Title: Heneicosanoic acid

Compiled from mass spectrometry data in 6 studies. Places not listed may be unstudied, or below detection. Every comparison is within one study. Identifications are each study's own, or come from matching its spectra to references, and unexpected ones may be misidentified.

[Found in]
- colonized wood (Exidia glandulosa with Fagus sylvatica) [1 study]
- blood plasma (Homo sapiens) [1 study]
- feces (Homo sapiens) [1 study]
- HEK293 cells (Homo sapiens) [1 study]
- cecal contents (Mus musculus) [1 study]
- cecal contents (Mus musculus with Tritrichomonas musculis) [1 study]
- cecum (Mus musculus) [1 study]
- cecum (Mus musculus with Tritrichomonas musculis) [1 study]
- blood serum (Mus musculus) [1 study]
- blood serum (Mus musculus with Tritrichomonas musculis) [1 study]
- blood plasma (Rattus norvegicus) [1 study]

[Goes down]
- Crohn's disease vs healthy controls — human feces — 1.9× (n=27)